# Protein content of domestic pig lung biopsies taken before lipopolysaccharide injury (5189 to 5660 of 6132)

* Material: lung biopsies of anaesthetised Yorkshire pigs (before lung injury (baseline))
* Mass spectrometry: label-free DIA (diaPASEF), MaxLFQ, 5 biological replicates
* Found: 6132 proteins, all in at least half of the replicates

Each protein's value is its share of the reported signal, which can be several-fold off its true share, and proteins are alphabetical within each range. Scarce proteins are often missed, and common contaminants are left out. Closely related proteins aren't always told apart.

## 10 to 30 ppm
gene name	description
A0A287BBP4	
ABCC9	ATP binding cassette subfamily C member 9
ABI2	Abl interactor 2
ACP5	Tartrate-resistant acid phosphatase type 5
ACVR1	Serine/threonine-protein kinase receptor
ACYP2	Acylphosphatase-2
ADGRF5	Adhesion G protein-coupled receptor F5
AKAP17A	A-kinase anchoring protein 17A
AKAP9	A-kinase anchoring protein 9
ALG3	Dol-P-Man:Man(5)GlcNAc(2)-PP-Dol alpha-1,3-mannosyltransferase
AMPD3	AMP deaminase
ARHGAP21	Rho GTPase activating protein 21
ARID4A	AT-rich interaction domain 4A
ARMH3	Armadillo like helical domain containing 3
ARNT	Aryl hydrocarbon receptor nuclear translocator
ATG2A	Autophagy related 2A
ATP11B	Phospholipid-transporting ATPase
ATRX	DNA helicase
BCAR1	Breast cancer anti-estrogen resistance protein 1
BOP1	Ribosome biogenesis protein BOP1
BRAF	non-specific serine/threonine protein kinase
CCDC50	Coiled-coil domain containing 50
CCDC80	Coiled-coil domain containing 80
CCDC9B	Coiled-coil domain containing 9B
CCNYL1	Cyclin Y like 1
CD302	CD302 antigen
CD5	CD5 molecule
CEP41	Centrosomal protein 41
CETN3	Centrin 3
CHMP7	Charged multivesicular body protein 7
CSTF2T	Cleavage stimulation factor subunit 2 tau variant
CXHXorf38	Chromosome X CXorf38 homolog
DDHD1	DDHD domain containing 1
DDX24	ATP-dependent RNA helicase
DDX31	ATP-dependent RNA helicase
DENND2D	DENN domain containing 2D
DMXL1	Dmx like 1
DVL3	Dishevelled segment polarity protein 3
EED	Polycomb protein EED
EIF1AD	Probable RNA-binding protein EIF1AD
ELOVL1	Elongation of very long chain fatty acids protein 1
EMC10	ER membrane protein complex subunit 10
FBXL8	F-box and leucine rich repeat protein 8
FBXO4	F-box only protein 4
FGD2	FYVE, RhoGEF and PH domain containing 2
GDAP2	Ganglioside induced differentiation associated protein 2
GFER	Sulfhydryl oxidase
GIGYF2	GRB10 interacting GYF protein 2
GLCE	heparosan-N-sulfate-glucuronate 5-epimerase
GRAMD2B	GRAM domain containing 2B
GTF2H2	General transcription factor IIH subunit
HBS1L	HBS1-like protein N-terminal domain-containing protein
HCFC2	Host cell factor C2
HEXD	beta-N-acetylhexosaminidase
HFE	Homeostatic iron regulator
I3LEM1	
IDS	Iduronate 2-sulfatase
IGSF8	Immunoglobulin superfamily member 8
INTS13	Integrator complex subunit 13
INTS15	Integrator complex subunit 15
INTS4	Integrator complex subunit 4
JMJD6	Jumonji domain containing 6, arginine demethylase and lysine hydroxylase
KAT7	Histone acetyltransferase
KCTD10	Potassium channel tetramerization domain containing 10
KIN	Kin17 DNA and RNA binding protein
KLHL22	Kelch-like protein 22
LCAT	Lecithin-cholesterol acyltransferase
LETMD1	LETM1 domain containing 1
LOC100513346	Mitochondria-associated granulocyte macrophage CSF-signaling molecule
LOC100518097	SH2 domain-containing protein
LOC102158609	Phosphoethanolamine/phosphocholine phosphatase
LPIN2	phosphatidate phosphatase
LRMDA	Leucine rich melanocyte differentiation associated
MAP2K7	Dual specificity mitogen-activated protein kinase kinase 7 isoform 1
MAP3K5	mitogen-activated protein kinase kinase kinase
MCRIP1	MAPK regulated corepressor interacting protein 1
MCRS1	Microspherule protein 1
MDK	Midkine
MRPL57	Mitochondrial ribosomal protein L57
MRPS28	28S ribosomal protein S28, mitochondrial
MRPS35	Mitochondrial ribosomal protein S35
MVB12B	Multivesicular body subunit 12B
MVK	Mevalonate kinase
NDUFAF4	NADH dehydrogenase [ubiquinone] 1 alpha subcomplex assembly factor 4
NDUFB1	NADH dehydrogenase [ubiquinone] 1 beta subcomplex subunit 1
NDUFB7	NADH dehydrogenase [ubiquinone] 1 beta subcomplex subunit 7
NDUFS5	NADH dehydrogenase [ubiquinone] iron-sulfur protein 5
NISCH	Nischarin
NOTCH2	Neurogenic locus notch homolog protein 2 isoform 1 preproprotein
NUMBL	Numb-like protein
OXA1L	Mitochondrial inner membrane protein OXA1L
PC	Pyruvate carboxylase
PIAS1	E3 SUMO-protein ligase PIAS1 isoform 2
PIP4K2B	Phosphatidylinositol 5-phosphate 4-kinase type-2 beta
PIP5K1A	Phosphatidylinositol 4-phosphate 5-kinase type-1 alpha isoform X5
PKP4	Plakophilin 4
POLB	DNA polymerase
POLI	DNA polymerase iota
PPM1L	Protein phosphatase, Mg2+/Mn2+ dependent 1L
PPP1R14B	Protein phosphatase 1 regulatory subunit 14B
PTPN13	Tyrosine-protein phosphatase non-receptor type 13
PYROXD1	Pyridine nucleotide-disulfide oxidoreductase domain-containing protein 1
RAB37	RAB37, member RAS onco family
RABGAP1L	Rab GTPase-activating protein 1-like
RBM6	RNA binding motif protein 6
RETREG2	Reticulophagy regulator family member 2
RHOC	Ras homolog family member C
RINT1	RAD50 interactor 1
RIT1	Ras like without CAAX 1
RNF25	Ring finger protein 25
SARAF	Store-operated calcium entry-associated regulatory factor
SENP3	SUMO specific peptidase 3
SHFL	Shiftless antiviral inhibitor of ribosomal frameshifting
SLC38A10	Solute carrier family 38 member 10
SLC7A6OS	Probable RNA polymerase II nuclear localization protein SLC7A6OS
SLC9A9	Sodium/hydrogen exchanger
SMARCD1	SWI/SNF related, matrix associated, actin dependent regulator of chromatin, subfamily d, member 1
SMPD1	Sphingomyelin phosphodiesterase
SNUPN	Snurportin-1
SNX15	Sorting nexin 15
SPTBN2	Spectrin beta chain
STK19	Serine/threonine kinase 19
TAF4	TATA-box binding protein associated factor 4
TCF12	Transcription factor 12
TCN2	Transcobalamin-2
TEX264	Testis expressed 264, ER-phagy receptor
TGFBRAP1	Transforming growth factor beta receptor associated protein 1
TLE4	TLE family member 4, transcriptional corepressor
TMED4	Transmembrane p24 trafficking protein 4
TNRC6B	Trinucleotide repeat containing adaptor 6B
TPRG1L	Tumor protein p63 regulated 1 like
TRIP13	Pachytene checkpoint protein 2 homolog
TSC2	TSC complex subunit 2
TSEN2	tRNA-splicing endonuclease subunit Sen2
UIMC1	BRCA1-A complex subunit RAP80
VPS8	VPS8 subunit of CORVET complex
WDR6	WD repeat domain 6
WWC2	WW and C2 domain containing 2
WWP2	E3 ubiquitin-protein ligase
XPO6	Exportin-6
ZAP70	Zeta chain of T cell receptor associated protein kinase 70
ZDHHC17	Palmitoyltransferase
ZFYVE19	Zinc finger FYVE-type containing 19
ZMYND11	Zinc finger MYND domain-containing protein 11
ZNF598	Zinc finger protein 598, E3 ubiquitin ligase
ZNF622	Zinc finger protein 622

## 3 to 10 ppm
gene	name
A0A286ZZY1	
A0A287AHP2	
A0A287ASM0	
A0A287B7V3	
A0A5G2QXN9	
A0A5G2R2Z9	
A0A8W4FMA6	LRRCT domain-containing protein
ABCD4	ATP binding cassette subfamily D member 4
ACD	ACD shelterin complex subunit and telomerase recruitment factor
ADAP2	ArfGAP with dual PH domains 2
ANKHD1	Ankyrin repeat and KH domain containing 1
ANKLE2	Ankyrin repeat and LEM domain containing 2
ANKRD28	Ankyrin repeat domain 28
ANKRD29	Ankyrin repeat domain 29
ANKRD50	Ankyrin repeat domain containing 50
AP1G2	AP-1 complex subunit gamma
AP5M1	AP-5 complex subunit mu-1
APAF1	Apoptotic protease-activating factor 1
ARHGAP24	Rho GTPase activating protein 24
ARHGEF26	Rho guanine nucleotide exchange factor 26
ARID2	AT-rich interaction domain 2
ARPP19	cAMP-regulated phosphoprotein 19
ARSL	Arylsulfatase L
ATF7	Cyclic AMP-dependent transcription factor ATF-7
ATG13	Autophagy-related protein 13
ATG9A	Autophagy-related protein 9
B3GAT3	Galactosylgalactosylxylosylprotein 3-beta-glucuronosyltransferase
B4GALT1	Beta-1,4-galactosyltransferase
B9D1	B9 domain containing 1
BANP	Protein BANP
BAZ1A	Bromodomain adjacent to zinc finger domain 1A
BCAP29	B-cell receptor-associated protein
BCAS3	BCAS3 microtubule associated cell migration factor
BCL2	Apoptosis regulator Bcl-2
BCL2L15	Bcl-2-like protein 15
BEND7	BEN domain containing 7
BMI1	BMI1 proto-onco, polycomb ring finger
BMPR2	receptor protein serine/threonine kinase
BMS1	BMS1 ribosome biosis factor
BPTF	Bromodomain PHD finger transcription factor
BRD8	Bromodomain containing 8
C1QTNF5	C1q and TNF related 5
CAND2	Cullin associated and neddylation dissociated 2 (putative)
CCDC115	Vacuolar ATPase assembly protein VMA22
CCDC43	Coiled-coil domain-containing protein 43
CCNH	Cyclin-H
CDS1	Phosphatidate cytidylyltransferase
CDYL	Chromodomain Y like
CHD3	DNA helicase
CHD8	Chromodomain-helicase-DNA-binding protein 8
CHURC1	Protein Churchill
CIAO2B	Cytosolic iron-sulfur assembly component 2B
CIC	Protein capicua homolog
CILP2	Cartilage intermediate layer protein 2
CNOT4	CCR4-NOT transcription complex subunit 4
CPXM1	Carboxypeptidase X, M14 family member 1
CRYBG1	Beta/gamma crystallin domain-containing protein 1 isoform X1
CSNK1G2	non-specific serine/threonine protein kinase
CTSK	Cathepsin K
DAPK1	non-specific serine/threonine protein kinase
DCHS1	Dachsous cadherin-related 1
DDX27	RNA helicase
DDX60	DExD/H-box helicase 60
DGAT1	O-acyltransferase
DHRS3	Short-chain dehydrogenase/reductase 3
DICER1	Endoribonuclease Dicer
DNAAF10	Dynein axonemal assembly factor 10
DOLPP1	Dolichyldiphosphatase
DOP1B	DOP1 leucine zipper like protein B
DTNBP1	Dystrobrevin binding protein 1
EDEM3	alpha-1,2-Mannosidase
EDNRA	Endothelin-1 receptor
EEPD1	Endonuclease/exonuclease/phosphatase family domain-containing protein 1
EHMT1	Euchromatic histone lysine methyltransferase 1
EIF4ENIF1	Eukaryotic translation initiation factor 4E nuclear import factor 1
ELMO3	Engulfment and cell motility 3
ELOA	Elongin-A
ELP4	Elongator complex protein 4
EMC8	MPN domain-containing protein
ENPP2	Autotaxin
ENSA	Endosulfine alpha
EP300	histone acetyltransferase
EPHB3	receptor protein-tyrosine kinase
ERCC2	General transcription and DNA repair factor IIH helicase subunit XPD
ERG28	Ergosterol biosynthesis 28 homolog
ESF1	ESF1 nucleolar pre-rRNA processing protein homolog
ETS1	ETS proto-onco 1, transcription factor
EXOSC6	Exosome component 6
F1S714	
FAM185A	Family with sequence similarity 185 member A
FAT4	FAT atypical cadherin 4
FCHSD2	FCH and double SH3 domains 2
FDX1	Adrenodoxin, mitochondrial
FLI1	Fli-1 proto-onco, ETS transcription factor
FLT4	receptor protein-tyrosine kinase
FPGS	Folylpolyglutamate synthase
GALNT3	Polypeptide N-acetylgalactosaminyltransferase
GIPC3	GIPC PDZ domain containing family member 3
GNL2	Nucleolar GTP-binding protein 2
GOLGA4	Golgin subfamily A member 4
GOSR2	Golgi SNAP receptor complex member 2
GPSM1	G protein signaling modulator 1
HEATR5A	HEAT repeat containing 5A
HECTD4	HECT domain E3 ubiquitin protein ligase 4
HIF1AN	Hypoxia-inducible factor 1-alpha inhibitor
HLCS	Holocarboxylase synthetase
HMG20A	High mobility group 20A
HOXA5	Homeobox A5
HS2ST1	Heparan sulfate 2-O-sulfotransferase 1
HSD17B8	Hydroxysteroid 17-beta dehydrogenase 8
HSF1	Heat shock factor protein 1
HYPK	Huntingtin interacting protein K
I3LVJ9	
ICAM3	Intercellular adhesion molecule 3
IFT80	Intraflagellar transport protein 80 homolog
IGF1R	Tyrosine-protein kinase receptor
IGFBP6	Insulin-like growth factor-binding protein 6
INTS8	Integrator complex subunit 8
IPO13	Importin 13
IRF5	Interferon regulatory factor 5
ITPRID2	ITPR interacting domain containing 2
IVNS1ABP	Influenza virus NS1A binding protein
KIAA0930	KIAA0930
KSR1	non-specific serine/threonine protein kinase
LARP4B	La ribonucleoprotein 4B
LENG8	Leukocyte receptor cluster member 8
LIG1	DNA ligase
LIN7A	Protein lin-7 homolog
LIPE	Hormone-sensitive lipase
LIPG	Lipoprotein lipase
LLPH	Protein LLP homolog
LOC100524016	Mesothelin
LOC110255287	Cationic amino acid transporter C-terminal domain-containing protein
LOC110261034	Ig-like domain-containing protein
LPCAT4	Lysophosphatidylcholine acyltransferase 4
LRRC14	Leucine rich repeat containing 14
LRWD1	Leucine-rich repeat and WD repeat-containing protein 1
LSG1	Large 60S subunit nuclear export GTPase 1
LUC7L	LUC7 like
MAMDC2	MAM domain containing 2
MAN1A2	alpha-1,2-Mannosidase
MAN2A2	Alpha-mannosidase
MAP4K1	Mitogen-activated protein kinase kinase kinase kinase 1
MBP	Myelin basic protein
MCF2L	Guanine nucleotide exchange factor DBS isoform X2
MDN1	Midasin
MED25	Mediator of RNA polymerase II transcription subunit 25
MFAP1	Microfibril associated protein 1
MFSD6	Major facilitator superfamily domain-containing protein 6
MIB1	RING-type E3 ubiquitin transferase
MINDY3	Ubiquitin carboxyl-terminal hydrolase MINDY
MLF2	Myeloid leukemia factor 2
MLST8	Target of rapamycin complex subunit LST8
MNDA	Myeloid cell nuclear differentiation antigen
MON1B	Vacuolar fusion protein MON1 homolog
MPG	DNA-3-methyladenine glycosylase II
MRGBP	MRG domain binding protein
MRPL16	39S ribosomal protein L16, mitochondrial
MRPL22	39S ribosomal protein L22, mitochondrial
MRPL41	Mitochondrial ribosomal protein L41
MRPS30	39S ribosomal protein S30, mitochondrial
MRTFB	Myocardin related transcription factor B
MST1	Hepatocyte growth factor-like protein
MTHFD2	methenyltetrahydrofolate cyclohydrolase
MTMR3	protein-tyrosine-phosphatase
MYO9A	Myosin IXA
N4BP1	NEDD4-binding protein 1
N6AMT1	N-6 adenine-specific DNA methyltransferase 1
NAA16	N-alpha-acetyltransferase 16, NatA auxiliary subunit
NAALADL2	N-acetylated alpha-linked acidic dipeptidase like 2
NADK	NAD(+) kinase
NCOR2	Nuclear receptor corepressor 2
NDC1	Nucleoporin NDC1
NDOR1	NADPH-dependent diflavin oxidoreductase 1
NDUFA4L2	NDUFA4 mitochondrial complex associated like 2
NF2	Merlin isoform 1
NFX1	Nuclear transcription factor, X-box binding 1
NMD3	60S ribosomal export protein NMD3
NOL7	Nucleolar protein 7
NOP14	NOP14 nucleolar protein
NOTCH3	Notch receptor 3
NRCAM	Neuronal cell adhesion molecule
NRDE2	NRDE-2, necessary for RNA interference, domain containing
NVL	Nuclear VCP like
ORC2	Origin recognition complex subunit 2
ORMDL3	ORM1-like protein
P3H4	Endoplasmic reticulum protein SC65
PAH	phenylalanine 4-monooxygenase
PARN	Poly(A)-specific ribonuclease PARN
PARP12	Poly(ADP-ribose) polymerase family member 12
PCDHGA4	Protocadherin gamma subfamily A, 4
PCF11	PCF11 cleavage and polyadenylation factor subunit
PDCD11	Programmed cell death 11
PDE3A	Phosphodiesterase
PELO	Protein pelota homolog
PHF14	PHD finger protein 14
PHKA1	Phosphorylase b kinase regulatory subunit
PIGG	Phosphatidylinositol glycan anchor biosynthesis class G
PKD2	Polycystin 2, transient receptor potential cation channel
PKNOX1	PBX/knotted 1 homeobox 1
PLAUR	Plasminogen activator, urokinase receptor
PLCD3	Phosphoinositide phospholipase C
PLEKHO1	Pleckstrin homology domain containing O1
PLXNA1	Plexin A1
POLR1B	DNA-directed RNA polymerase subunit beta
POMK	Protein O-mannose kinase
POT1	Protection of telomeres protein 1
PPFIBP2	PPFIA binding protein 2
PPIG	Peptidyl-prolyl cis-trans isomerase G
PPP1R10	Serine/threonine-protein phosphatase 1 regulatory subunit 10
PPP1R11	E3 ubiquitin-protein ligase PPP1R11
PRKAG2	Protein kinase AMP-activated non-catalytic subunit gamma 2
PRR14	Proline rich 14
PTPN3	Tyrosine-protein phosphatase non-receptor type
RADIL	Rap associating with DIL domain
RAPGEF6	Rap guanine nucleotide exchange factor 6
RASGRP2	RAS guanyl releasing protein 2
RB1CC1	RB1 inducible coiled-coil 1
RBBP6	E3 ubiquitin-protein ligase RBBP6
RBM12B	RNA binding motif protein 12B
RBM7	RNA binding motif protein 7
RCOR3	REST corepressor 3
RFC1	Replication factor C subunit 1
RFC3	Replication factor C subunit 3
RFTN2	Raftlin family member 2
RFX1	Regulatory factor X1
RHBDF1	Inactive rhomboid protein
RHOT2	Mitochondrial Rho GTPase 2
RICTOR	RPTOR independent companion of MTOR complex 2
RMND5A	Required for meiotic nuclear division 5 homolog A
RRP1	Ribosomal RNA processing 1
RSBN1	Round spermatid basic protein 1
RSPH1	Radial spoke head component 1
RTN4RL2	Reticulon 4 receptor like 2
RUFY2	RUN and FYVE domain containing 2
RXRB	Retinoid X receptor beta
SAMD4B	Sterile alpha motif domain containing 4B
SCAP	Sterol regulatory element-binding protein cleavage-activating protein
SCD	Stearoyl-CoA desaturase
SELENOS	Selenoprotein S
SENP8	SUMO peptidase family member, NEDD8 specific
SERPINI1	Serpin family I member 1
SGK3	Serum/glucocorticoid regulated kinase family member 3
SHC1	SHC-transforming protein 1
SIGLEC5	Sialic acid-binding Ig-like lectin 5
SIRT1	NAD-dependent protein deacetylase sirtuin-1 isoform a
SLC12A6	Solute carrier family 12 member 6
SLC15A3	Solute carrier family 15 member 3
SLC25A46	Solute carrier family 25 member 46
SLC30A9	Proton-coupled zinc antiporter SLC30A9, mitochondrial
SLC35F6	Solute carrier family 35 member F6
SLC45A2	Solute carrier family 45 member 2
SLC6A6	Transporter
SLC7A5	Large neutral amino acids transporter small subunit 1
SLC8A1	Sodium/calcium exchanger 1
SLC9A6	Sodium/hydrogen exchanger
SLIT2	Slit guidance ligand 2
SMG9	Nonsense-mediated mRNA decay factor SMG9
SNRK	SNF related kinase
SNTA1	Syntrophin alpha 1
SPAST	Spastin
SPATA13	Spermatogenesis-associated protein 13
STK17A	Serine/threonine kinase 17a
STK17B	Serine/threonine kinase 17b
STN1	CST complex subunit STN1
STON1	Stonin-1
SUGP2	SURP and G-patch domain containing 2
SURF6	Surfeit 6
SYNRG	Synergin gamma
TAF7	TATA-box binding protein associated factor 7
TAOK2	Serine/threonine-protein kinase TAO2 isoform X1
TARS2	threonine--tRNA ligase
TASOR	Transcription activation suppressor
TBC1D2	TBC1 domain family member 2
TBCK	TBC1 domain containing kinase
TECPR1	Tectonin beta-propeller repeat containing 1
TESC	Calcineurin B homologous protein 3 isoform 1
TEX2	Testis expressed 2
TFIIH	General transcription factor IIH subunit 4
TFIP11	Tuftelin-interacting protein 11
TGFBR1	TGF-beta receptor type-1
THNSL2	Threonine synthase like 2
TIE1	receptor protein-tyrosine kinase
TIGAR	TP53 induced glycolysis regulatory phosphatase
TMCC3	Transmembrane and coiled-coil domain family 3
TMEM209	Transmembrane protein 209
TREX1	exodeoxyribonuclease III
TRIM4	E3 ubiquitin-protein ligase TRIM4 isoform beta
TRIP4	Thyroid hormone receptor interactor 4
TSC22D2	TSC22 domain family member 2
TSC22D4	TSC22 domain family member 4
TSEN54	tRNA splicing endonuclease subunit 54
TSSC4	Protein TSSC4
TTF2	Transcription termination factor 2
TUBGCP4	Gamma-tubulin complex component
TXNDC9	Thioredoxin domain containing 9
UBE3B	HECT-type E3 ubiquitin transferase
UGT2B31	UDP-glucuronosyltransferase
UHRF2	E3 ubiquitin-protein ligase UHRF
USP11	ubiquitinyl hydrolase 1
USP48	ubiquitinyl hydrolase 1
UTP15	U3 small nucleolar RNA-associated protein 15 homolog
UTP18	U3 small nucleolar RNA-associated protein 18 homolog
VAV2	Vav guanine nucleotide exchange factor 2
WASHC3	WASH complex subunit 3
WDFY2	Uncharacterized protein
WDFY2	WD repeat and FYVE domain containing 2
WDR33	Pre-mRNA 3' end processing protein WDR33 isoform X1
WDR35	WD repeat-containing protein 35
WDR75	WD repeat domain 75
XPO4	Exportin 4
XYLB	Xylulose kinase
YIPF5	Protein YIPF
ZC3H7A	Zinc finger CCCH domain-containing protein 7A
ZFAND1	AN1-type zinc finger protein 1
ZFP36L2	mRNA decay activator protein ZFP36
ZFP91	ZFP91 zinc finger protein, atypical E3 ubiquitin ligase
ZFPL1	Zinc finger protein-like 1
ZFTRAF1	Zinc finger TRAF-type containing 1
ZFYVE1	Zinc finger FYVE-type containing 1
ZHX1	Zinc fingers and homeoboxes 1
ZKSCAN1	Zinc finger with KRAB and SCAN domains 1
ZMYND10	Zinc finger MYND domain-containing protein 10
ZNF384	Zinc finger protein 384
ZNF800	Zinc finger protein 800
ZNRD2	Sjoegren syndrome/scleroderma autoantigen 1 isoform 1